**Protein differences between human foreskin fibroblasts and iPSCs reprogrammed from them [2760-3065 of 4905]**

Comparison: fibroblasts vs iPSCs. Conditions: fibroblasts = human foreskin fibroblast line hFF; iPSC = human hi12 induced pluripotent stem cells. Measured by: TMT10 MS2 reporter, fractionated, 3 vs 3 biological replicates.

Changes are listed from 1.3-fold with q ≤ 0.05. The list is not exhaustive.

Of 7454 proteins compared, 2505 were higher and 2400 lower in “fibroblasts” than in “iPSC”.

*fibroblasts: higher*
PDCD4 (Programmed cell death protein 4): 2.1x, 3/3 agree; SELENOS (Selenoprotein S): 2.1x, 3/3 agree; EOGT (EGF domain-specific O-linked N-acetylglucosamine transferase): 2.1x, 3/3 agree; SLC35B2 (Adenosine 3'-phospho 5'-phosphosulfate transporter 1): 2.1x, 3/3 agree; MYL3/MYL1 (Myosin light chain 3): 2.1x, 3/3 agree; COMMD8 (COMM domain-containing protein 8): 2.1x, 3/3 agree; PIP4K2B (Phosphatidylinositol 5-phosphate 4-kinase type-2 beta): 2.1x, 3/3 agree; HMGN4 (High mobility group nucleosome-binding domain-containing protein 4): 2.1x, 3/3 agree; PITPNA (Phosphatidylinositol transfer protein alpha isoform): 2.1x, 3/3 agree.
COPS7A (COP9 signalosome complex subunit 7a): 2.1x, 3/3 agree; PKN2 (Serine/threonine-protein kinase N2): 2.1x, 3/3 agree; AP2A2 (AP-2 complex subunit alpha-2): 2.1x, 3/3 agree; ACSF2 (Medium-chain acyl-CoA ligase ACSF2, mitochondrial): 2.1x, 3/3 agree; YIF1A (Protein YIF1A): 2.1x, 3/3 agree; BBS2 (BBSome complex member BBS2): 2.1x, 3/3 agree; TSG101 (Tumor susceptibility gene 101 protein): 2.1x, 3/3 agree; ZFYVE19 (Abscission/NoCut checkpoint regulator): 2.1x, 3/3 agree; RSPRY1 (RING finger and SPRY domain-containing protein 1): 2.1x, 3/3 agree.
APMAP (Adipocyte plasma membrane-associated protein): 2.1x, 3/3 agree; STX7 (Syntaxin-7): 2.1x, 3/3 agree; NAPA (Alpha-soluble NSF attachment protein): 2.1x, 3/3 agree; ACBD3 (Golgi resident protein GCP60): 2.1x, 3/3 agree; NCSTN (Nicastrin): 2.1x, 3/3 agree; PHF2 (Lysine-specific demethylase PHF2): 2.1x, 3/3 agree; PLEKHM2 (Pleckstrin homology domain-containing family M member 2): 2.1x, 3/3 agree; RMDN1 (Regulator of microtubule dynamics protein 1): 2.1x, 3/3 agree; FERMT2 (Fermitin family homolog 2): 2.1x, 3/3 agree.
SBF1 (Myotubularin-related protein 5): 2.1x, 3/3 agree; SMAP2 (Stromal membrane-associated protein 2): 2.1x, 3/3 agree; RHBDF1 (Inactive rhomboid protein 1): 2.1x, 3/3 agree; RABEP2 (Rab GTPase-binding effector protein 2): 2.1x, 3/3 agree; P3H1 (Prolyl 3-hydroxylase 1): 2.1x, 3/3 agree; CDC42 (Cell division control protein 42 homolog): 2.1x, 3/3 agree; GLB1 (Beta-galactosidase): 2.1x, 3/3 agree; COX6C (Cytochrome c oxidase subunit 6C): 2.1x, 3/3 agree; SURF4 (Surfeit locus protein 4): 2.1x, 3/3 agree.
NDN (Necdin): 2.1x, 3/3 agree; SEPTIN5 (Septin-5): 2.1x, 3/3 agree; YIPF5 (Protein YIPF5): 2.1x, 3/3 agree; LRCH3 (DISP complex protein LRCH3): 2.1x, 3/3 agree; BMP2K (BMP-2-inducible protein kinase): 2.1x, 3/3 agree; SLC9A6 (Sodium/hydrogen exchanger 6): 2.1x, 3/3 agree; FXR2 (RNA-binding protein FXR2): 2.1x, 3/3 agree; TTC28 (Tetratricopeptide repeat protein 28): 2.1x, 3/3 agree; MAN1A2 (Mannosyl-oligosaccharide 1,2-alpha-mannosidase IB): 2.1x, 3/3 agree.
RPS6KA3 (Ribosomal protein S6 kinase alpha-3): 2.1x, 3/3 agree; STK32C (Serine/threonine-protein kinase 32C): 2.1x, 3/3 agree; DST (Dystonin): 2.1x, 3/3 agree; EPHA4 (Ephrin type-A receptor 4): 2.1x, 3/3 agree; LACTB (Serine beta-lactamase-like protein LACTB, mitochondrial): 2.1x, 3/3 agree; TBCK (TBC domain-containing protein kinase-like protein): 2.1x, 3/3 agree; LCLAT1 (Lysocardiolipin acyltransferase 1): 2.1x, 3/3 agree; NAT1 (Arylamine N-acetyltransferase 1): 2.1x, 3/3 agree; KATNAL1 (Katanin p60 ATPase-containing subunit A-like 1): 2.1x, 3/3 agree.
FAM111A (Serine protease FAM111A): 2.1x, 3/3 agree; TBC1D9B (TBC1 domain family member 9B): 2.1x, 3/3 agree; NIT2 (Omega-amidase NIT2): 2.1x, 3/3 agree; ARFGEF2 (Brefeldin A-inhibited guanine nucleotide-exchange protein 2): 2.1x, 3/3 agree; INPP4A (Inositol polyphosphate-4-phosphatase type I A): 2.1x, 3/3 agree; NSMAF (Protein FAN): 2.1x, 3/3 agree; ACTR1B (Beta-centractin): 2.1x, 3/3 agree; NADK2 (NAD kinase 2, mitochondrial): 2.1x, 3/3 agree; DHRS4 (Dehydrogenase/reductase SDR family member 4): 2.1x, 3/3 agree.
NDUFA12 (NADH dehydrogenase [ubiquinone] 1 alpha subcomplex subunit 12): 2.1x, 3/3 agree; RAB1B (Ras-related protein Rab-1B): 2.1x, 3/3 agree; COMMD6 (COMM domain-containing protein 6): 2.1x, 3/3 agree; CUL7 (Cullin-7): 2.1x, 3/3 agree; SH3BGRL (Adapter SH3BGRL): 2.1x, 3/3 agree; FGGY (FGGY carbohydrate kinase domain-containing protein): 2.1x, 3/3 agree; TRIP11 (Thyroid receptor-interacting protein 11): 2.1x, 3/3 agree; ABI1 (Abl interactor 1): 2.1x, 3/3 agree; PHAF1 (Phagosome assembly factor 1): 2.1x, 3/3 agree.
SLC12A2 (Solute carrier family 12 member 2): 2.1x, 3/3 agree; MTCL1 (Microtubule cross-linking factor 1): 2.1x, 3/3 agree; CLIC1 (Chloride intracellular channel protein 1): 2.1x, 3/3 agree; TMF1 (TATA element modulatory factor): 2.1x, 3/3 agree; SCAPER (S phase cyclin A-associated protein in the endoplasmic reticulum): 2.1x, 3/3 agree; CANX (Calnexin): 2.1x, 3/3 agree; TNFAIP2 (Tumor necrosis factor alpha-induced protein 2): 2.1x, 3/3 agree; FIP1L1: 2.1x, 3/3 agree; PLD1 (Phospholipase D1): 2.1x, 3/3 agree.
GOSR2 (Golgi SNAP receptor complex member 2): 2.1x, 3/3 agree; SNX1 (Sorting nexin-1): 2.1x, 3/3 agree; SLC20A2 (Sodium-dependent phosphate transporter 2): 2.1x, 3/3 agree; MPI (Mannose-6-phosphate isomerase): 2.1x, 3/3 agree; GOLM2 (Protein GOLM2): 2.1x, 3/3 agree; ACAD9 (Complex I assembly factor ACAD9, mitochondrial): 2.1x, 3/3 agree; GNAS (Guanine nucleotide-binding protein G(s) subunit alpha isoforms short): 2.1x, 3/3 agree; MDK (Midkine): 2.1x, 3/3 agree; COPB2 (Coatomer subunit beta'): 2.1x, 3/3 agree.
CC2D1B (Coiled-coil and C2 domain-containing protein 1B): 2.1x, 3/3 agree; TSC1 (Hamartin): 2.1x, 3/3 agree; APOOL (MICOS complex subunit MIC27): 2.1x, 3/3 agree; ST7 (Suppressor of tumorigenicity 7 protein): 2.1x, 3/3 agree; DPY19L1 (Dpy-19 like C-mannosyltransferase 1): 2.1x, 3/3 agree; DCK (Deoxycytidine kinase): 2.1x, 3/3 agree; YKT6 (Synaptobrevin homolog YKT6): 2.1x, 3/3 agree; TUBB3 (Tubulin beta-3 chain): 2x, 3/3 agree; COMMD1 (COMM domain-containing protein 1): 2x, 3/3 agree.
FGF2 (Fibroblast growth factor 2): 2x, 3/3 agree; TECPR1 (Tectonin beta-propeller repeat-containing protein 1): 2x, 3/3 agree; TRAPPC9 (Trafficking protein particle complex subunit 9): 2x, 3/3 agree; CRTAP (Cartilage-associated protein): 2x, 3/3 agree; MTMR10 (Myotubularin-related protein 10): 2x, 3/3 agree; NMNAT1 (Nicotinamide/nicotinic acid mononucleotide adenylyltransferase 1): 2x, 3/3 agree; FIG4 (Polyphosphoinositide phosphatase): 2x, 3/3 agree; PKM (Pyruvate kinase PKM): 2x, 3/3 agree; ANXA7 (Annexin A7): 2x, 3/3 agree.
TNIP1 (TNFAIP3-interacting protein 1): 2x, 3/3 agree; ARHGEF11 (Rho guanine nucleotide exchange factor 11): 2x, 3/3 agree; RPS6KB1 (Ribosomal protein S6 kinase beta-1): 2x, 3/3 agree; STC2 (Stanniocalcin-2): 2x, 3/3 agree; PDLIM5 (PDZ and LIM domain protein 5): 2x, 3/3 agree; PBX1/PBX3 (Pre-B-cell leukemia transcription factor 1): 2x, 3/3 agree; DCTN6 (Dynactin subunit 6): 2x, 3/3 agree; YIPF3 (Protein YIPF3): 2x, 3/3 agree; PARP14 (Protein mono-ADP-ribosyltransferase PARP14): 2x, 3/3 agree.
UFL1 (E3 UFM1-protein ligase 1): 2x, 3/3 agree; VPS29 (Vacuolar protein sorting-associated protein 29): 2x, 3/3 agree; ANKFY1 (Rabankyrin-5): 2x, 3/3 agree; REXO2 (Oligoribonuclease, mitochondrial): 2x, 3/3 agree; EXOC3 (Exocyst complex component 3): 2x, 3/3 agree; TIPRL (TIP41-like protein): 2x, 3/3 agree; IDS (Iduronate 2-sulfatase): 2x, 3/3 agree; ACOT9 (Acyl-coenzyme A thioesterase 9, mitochondrial): 2x, 3/3 agree; GLTP (Glycolipid transfer protein): 2x, 3/3 agree.
TBC1D5 (TBC1 domain family member 5): 2x, 3/3 agree; MAST4 (Microtubule-associated serine/threonine-protein kinase 4): 2x, 3/3 agree; ARF1/ARF3 (ADP-ribosylation factor 1): 2x, 3/3 agree; NFATC2IP (NFATC2-interacting protein): 2x, 3/3 agree; RAB5C (Ras-related protein Rab-5C): 2x, 3/3 agree; CTDSP2 (Carboxy-terminal domain RNA polymerase II polypeptide A small phosphatase 2): 2x, 3/3 agree; YAP1 (Transcriptional coactivator YAP1): 2x, 3/3 agree; PYGB (Glycogen phosphorylase, brain form): 2x, 3/3 agree; TBC1D10A (TBC1 domain family member 10A): 2x, 3/3 agree.
GID4 (Glucose-induced degradation protein 4 homolog): 2x, 3/3 agree; SCCPDH (Saccharopine dehydrogenase-like oxidoreductase): 2x, 3/3 agree; MVB12B (Multivesicular body subunit 12B): 2x, 3/3 agree; GPAA1 (GPI-anchor transamidase component GPAA1): 2x, 3/3 agree; PGRMC2 (Membrane-associated progesterone receptor component 2): 2x, 3/3 agree; HADHA (Trifunctional enzyme subunit alpha, mitochondrial): 2x, 3/3 agree; MTMR1 (Phosphatidylinositol-3-phosphate phosphatase MTMR1): 2x, 3/3 agree; PSME2 (Proteasome activator complex subunit 2): 2x, 3/3 agree; PML (Protein PML): 2x, 3/3 agree.
MAP7D3 (MAP7 domain-containing protein 3): 2x, 3/3 agree; SHOC2 (Leucine-rich repeat protein SHOC-2): 2x, 3/3 agree; FN3KRP (Ketosamine-3-kinase): 2x, 3/3 agree; AP2A1 (AP-2 complex subunit alpha-1): 2x, 3/3 agree; GTF2H4 (General transcription factor IIH subunit 4): 2x, 3/3 agree; GPX8 (Probable glutathione peroxidase 8): 2x, 3/3 agree; RBFOX2 (RNA binding protein fox-1 homolog): 2x, 3/3 agree; TFG (Protein TFG): 2x, 3/3 agree; DIP2A (Disco-interacting protein 2 homolog A): 2x, 3/3 agree.

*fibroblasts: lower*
IWS1 (Protein IWS1 homolog): 1.7x, 3/3 agree; GTF3C5 (General transcription factor 3C polypeptide 5): 1.7x, 3/3 agree; BAHD1 (Bromo adjacent homology domain-containing 1 protein): 1.7x, 3/3 agree; TOMM5 (Mitochondrial import receptor subunit TOM5 homolog): 1.7x, 3/3 agree; NEURL4 (Neuralized-like protein 4): 1.7x, 3/3 agree; ERAL1 (GTPase Era, mitochondrial): 1.7x, 3/3 agree; GRB10 (Growth factor receptor-bound protein 10): 1.7x, 3/3 agree; CPS1 (Carbamoyl-phosphate synthase [ammonia], mitochondrial): 1.7x, 3/3 agree; SSRP1 (FACT complex subunit SSRP1): 1.7x, 3/3 agree; PARL (Presenilin-associated rhomboid-like protein, mitochondrial): 1.7x, 3/3 agree; HSPA4 (Heat shock 70 kDa protein 4): 1.7x, 3/3 agree; REXO4 (RNA exonuclease 4): 1.7x, 3/3 agree; GRSF1 (G-rich sequence factor 1): 1.7x, 3/3 agree.
TAF4 (Transcription initiation factor TFIID subunit 4): 1.7x, 3/3 agree; INO80E (INO80 complex subunit E): 1.7x, 3/3 agree; ELP2 (Elongator complex protein 2): 1.7x, 3/3 agree; USP7 (Ubiquitin carboxyl-terminal hydrolase 7): 1.7x, 3/3 agree; TAF1/TAF1L (Transcription initiation factor TFIID subunit 1): 1.7x, 3/3 agree; MED10 (Mediator of RNA polymerase II transcription subunit 10): 1.7x, 2/2 agree; TRMT61A (tRNA (adenine(58)-N(1))-methyltransferase catalytic subunit TRMT61A): 1.7x, 3/3 agree; PSPC1 (Paraspeckle component 1): 1.7x, 3/3 agree; LIN7C (Protein lin-7 homolog C): 1.7x, 3/3 agree; WNT3 (Proto-oncogene Wnt-3): 1.7x, 3/3 agree; NOSIP (Nitric oxide synthase-interacting protein): 1.7x, 3/3 agree; DNAJA3 (DnaJ homolog subfamily A member 3, mitochondrial): 1.7x, 3/3 agree; FUS (RNA-binding protein FUS): 1.7x, 3/3 agree.
VGF (Neurosecretory protein VGF): 1.7x, 3/3 agree; DPYSL3 (Dihydropyrimidinase-related protein 3): 1.7x, 3/3 agree; CHMP4C (Charged multivesicular body protein 4c): 1.7x, 3/3 agree; DNAJB6 (DnaJ homolog subfamily B member 6): 1.7x, 3/3 agree; CTNNAL1 (Alpha-catulin): 1.7x, 3/3 agree; KAT14 (Cysteine-rich protein 2-binding protein): 1.7x, 3/3 agree; MED30 (Mediator of RNA polymerase II transcription subunit 30): 1.7x, 3/3 agree; PRRC2A (Protein PRRC2A): 1.7x, 3/3 agree; SENP6 (Sentrin-specific protease 6): 1.7x, 3/3 agree; SP1 (Transcription factor Sp1): 1.7x, 3/3 agree; NBEA (Neurobeachin): 1.7x, 3/3 agree; MRPS9 (Small ribosomal subunit protein uS9m): 1.7x, 3/3 agree; KCTD15 (BTB/POZ domain-containing protein KCTD15): 1.7x, 3/3 agree.
MYH14 (Myosin-14): 1.7x, 3/3 agree; BCKDHB (2-oxoisovalerate dehydrogenase subunit beta, mitochondrial): 1.7x, 3/3 agree; WDR53 (WD repeat-containing protein 53): 1.7x, 3/3 agree; TSEN54 (tRNA-splicing endonuclease subunit Sen54): 1.7x, 3/3 agree; UTP11 (Probable U3 small nucleolar RNA-associated protein 11): 1.7x, 3/3 agree; CCDC174 (Coiled-coil domain-containing protein 174): 1.7x, 3/3 agree; EDF1 (Endothelial differentiation-related factor 1): 1.7x, 3/3 agree; CENPS (Centromere protein S): 1.7x, 3/3 agree; ADAR (Double-stranded RNA-specific adenosine deaminase): 1.7x, 3/3 agree; MRPL39 (Large ribosomal subunit protein mL39): 1.7x, 3/3 agree; DMAC2 (Distal membrane-arm assembly complex protein 2): 1.7x, 3/3 agree; BCAT1 (Branched-chain-amino-acid aminotransferase, cytosolic): 1.7x, 3/3 agree; NCAPD3 (Condensin-2 complex subunit D3): 1.7x, 3/3 agree.
ATIC (Bifunctional purine biosynthesis protein ATIC): 1.7x, 3/3 agree; CST1 (Cystatin-SN): 1.7x, 3/3 agree; NCBP2AS2 (Protein NCBP2AS2): 1.7x, 3/3 agree; YTHDC1 (YTH domain-containing protein 1): 1.7x, 3/3 agree; KRT19 (Keratin, type I cytoskeletal 19): 1.7x, 3/3 agree; ADSS2 (Adenylosuccinate synthetase isozyme 2): 1.7x, 3/3 agree; XRN2 (5'-3' exoribonuclease 2): 1.7x, 3/3 agree; VWA5A (von Willebrand factor A domain-containing protein 5A): 1.7x, 3/3 agree; MAPK8IP3 (C-Jun-amino-terminal kinase-interacting protein 3): 1.7x, 3/3 agree; H2BC13 (Histone H2B type 1-L): 1.7x, 3/3 agree; LDB1 (LIM domain-binding protein 1): 1.7x, 3/3 agree; SAP30 (Histone deacetylase complex subunit SAP30): 1.7x, 3/3 agree; MLF1 (Myeloid leukemia factor 1): 1.7x, 3/3 agree.
REEP6 (Receptor expression-enhancing protein 6): 1.7x, 3/3 agree; PPIG (Peptidyl-prolyl cis-trans isomerase G): 1.7x, 3/3 agree; SMARCB1 (SWI/SNF-related matrix-associated actin-dependent regulator of chromatin subfamily B member 1): 1.7x, 3/3 agree; PHF23 (PHD finger protein 23): 1.7x, 3/3 agree; RBBP4 (Histone-binding protein RBBP4): 1.7x, 3/3 agree; SH3BP1/BARGIN (SH3 domain-binding protein 1): 1.7x, 3/3 agree; NKAP (NF-kappa-B-activating protein): 1.7x, 3/3 agree; DTX2 (Probable E3 ubiquitin-protein ligase DTX2): 1.7x, 3/3 agree; ACBD7 (Acyl-CoA-binding domain-containing protein 7): 1.7x, 3/3 agree; GAR1 (H/ACA ribonucleoprotein complex subunit 1): 1.7x, 3/3 agree; UBAP2 (Ubiquitin-associated protein 2): 1.7x, 3/3 agree; RMND5A (E3 ubiquitin-protein transferase RMND5A): 1.7x, 3/3 agree; YTHDC2 (3'-5' RNA helicase YTHDC2): 1.7x, 3/3 agree.
CPSF1 (Cleavage and polyadenylation specificity factor subunit 1): 1.7x, 3/3 agree; CELF1 (CUGBP Elav-like family member 1): 1.7x, 3/3 agree; PBRM1 (Protein polybromo-1): 1.7x, 3/3 agree; TK1 (Thymidine kinase, cytosolic): 1.7x, 3/3 agree; ZRSR2/ZRSR2P1 (U2 small nuclear ribonucleoprotein auxiliary factor 35 kDa subunit-related protein 2): 1.7x, 3/3 agree; VIRMA (Protein virilizer homolog): 1.7x, 3/3 agree; RSRC2 (Arginine/serine-rich coiled-coil protein 2): 1.7x, 3/3 agree; PPWD1 (Peptidylprolyl isomerase domain and WD repeat-containing protein 1): 1.7x, 3/3 agree; TOP1 (DNA topoisomerase 1): 1.7x, 3/3 agree; NEPRO (Nucleolus and neural progenitor protein): 1.7x, 3/3 agree; TRABD (TraB domain-containing protein): 1.7x, 3/3 agree; DDX39A (ATP-dependent RNA helicase DDX39A): 1.7x, 3/3 agree; CEP290 (Centrosomal protein of 290 kDa): 1.7x, 3/3 agree.
CSTF1 (Cleavage stimulation factor subunit 1): 1.7x, 3/3 agree; TADA1 (Transcriptional adapter 1): 1.7x, 3/3 agree; DIS3 (Exosome complex exonuclease RRP44): 1.7x, 3/3 agree; NSUN2 (RNA cytosine C(5)-methyltransferase NSUN2): 1.7x, 3/3 agree; NCK2 (Cytoplasmic protein NCK2): 1.7x, 3/3 agree; MIPOL1 (Mirror-image polydactyly gene 1 protein): 1.7x, 3/3 agree; EXOSC9 (Exosome complex component RRP45): 1.7x, 3/3 agree; SSNA1 (Microtubule nucleation factor SSNA1): 1.7x, 3/3 agree; SYF2 (Pre-mRNA-splicing factor SYF2): 1.7x, 3/3 agree; MSI1 (RNA-binding protein Musashi homolog 1): 1.7x, 3/3 agree; CAMKMT (Calmodulin-lysine N-methyltransferase): 1.7x, 3/3 agree; HERC2 (E3 ubiquitin-protein ligase HERC2): 1.7x, 3/3 agree; RBM28 (RNA-binding protein 28): 1.7x, 3/3 agree.
PIAS4 (E3 SUMO-protein ligase PIAS4): 1.7x, 3/3 agree; COL18A1 (Collagen alpha-1(XVIII) chain): 1.7x, 3/3 agree; CTU1 (Cytoplasmic tRNA 2-thiolation protein 1): 1.7x, 3/3 agree; USP19 (Ubiquitin carboxyl-terminal hydrolase): 1.7x, 3/3 agree; CPSF6 (Cleavage and polyadenylation specificity factor subunit 6): 1.7x, 3/3 agree; KCTD3 (BTB/POZ domain-containing protein KCTD3): 1.7x, 3/3 agree; TTI2 (TELO2-interacting protein 2): 1.7x, 3/3 agree; XRCC1 (DNA repair protein XRCC1): 1.7x, 3/3 agree; CGAS (Cyclic GMP-AMP synthase): 1.7x, 3/3 agree; SF1 (Splicing factor 1): 1.7x, 3/3 agree; INTS9 (Integrator complex subunit 9): 1.7x, 3/3 agree; NPAT (Protein NPAT): 1.7x, 3/3 agree; SREBF2 (Sterol regulatory element-binding protein 2): 1.7x, 3/3 agree.
SRSF5 (Serine/arginine-rich splicing factor 5): 1.7x, 3/3 agree; INSR (Insulin receptor): 1.7x, 3/3 agree; MRPL32 (Large ribosomal subunit protein bL32m): 1.7x, 3/3 agree; LSG1 (Large subunit GTPase 1 homolog): 1.7x, 3/3 agree; TUT4 (Terminal uridylyltransferase 4): 1.7x, 3/3 agree; RRM2B (Ribonucleoside-diphosphate reductase subunit M2 B): 1.7x, 3/3 agree; GPN1 (GPN-loop GTPase 1): 1.7x, 3/3 agree; TCF20 (Transcription factor 20): 1.7x, 3/3 agree; LSM14B (Protein LSM14 homolog B): 1.7x, 3/3 agree; ITM2C (Integral membrane protein 2C): 1.7x, 3/3 agree; CDK12 (Cyclin-dependent kinase 12): 1.7x, 3/3 agree; UBAC2 (Ubiquitin-associated domain-containing protein 2): 1.7x, 3/3 agree; DEF6 (Differentially expressed in FDCP 6 homolog): 1.7x, 3/3 agree.
CEP83 (Centrosomal protein of 83 kDa): 1.7x, 3/3 agree; NUP35 (Nucleoporin NUP35): 1.7x, 3/3 agree; HNRNPDL (Heterogeneous nuclear ribonucleoprotein D-like): 1.7x, 3/3 agree; FLAD1 (FAD synthase): 1.7x, 3/3 agree; C5orf22 (UPF0489 protein C5orf22): 1.7x, 3/3 agree; CBX5 (Chromobox protein homolog 5): 1.7x, 3/3 agree; RCOR1 (REST corepressor 1): 1.7x, 3/3 agree; GEMIN4 (Gem-associated protein 4): 1.7x, 3/3 agree; RBM39 (RNA-binding protein 39): 1.7x, 3/3 agree; SRSF9 (Serine/arginine-rich splicing factor 9): 1.7x, 3/3 agree; PANK2 (Pantothenate kinase 2, mitochondrial): 1.7x, 3/3 agree; CYRIB (CYFIP-related Rac1 interactor B): 1.7x, 3/3 agree; PWP2 (Periodic tryptophan protein 2 homolog): 1.7x, 3/3 agree.
CNBP (CCHC-type zinc finger nucleic acid binding protein): 1.7x, 3/3 agree; TTI1 (TELO2-interacting protein 1 homolog): 1.7x, 3/3 agree; HNRNPU (Heterogeneous nuclear ribonucleoprotein U): 1.7x, 3/3 agree; COL14A1 (Collagen alpha-1(XIV) chain): 1.7x, 3/3 agree; LLGL1 (Lethal(2) giant larvae protein homolog 1): 1.7x, 3/3 agree; RPF2 (Ribosome production factor 2 homolog): 1.7x, 3/3 agree; ENOPH1 (Enolase-phosphatase E1): 1.7x, 3/3 agree; EED (Polycomb protein EED): 1.7x, 3/3 agree; METTL3 (N(6)-adenosine-methyltransferase catalytic subunit METTL3): 1.7x, 3/3 agree; RPL27 (Large ribosomal subunit protein eL27): 1.7x, 3/3 agree.